# DNPH1 2'-deoxynucleoside 5'-phosphate N-hydrolase 1 in Equus caballus

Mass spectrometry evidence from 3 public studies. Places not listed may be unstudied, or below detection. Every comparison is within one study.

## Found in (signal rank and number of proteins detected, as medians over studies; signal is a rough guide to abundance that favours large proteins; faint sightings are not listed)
- superficial digital flexor tendon  #1400 of 4600 (1 study)
- common digital extensor tendon  #1500 of 3800 (1 study)
- endometrium  #1400 of 2000 (1 study)
- articular cartilage  #1700 of 3000 (1 study)
- deep digital flexor tendon  #2000 of 3900 (1 study)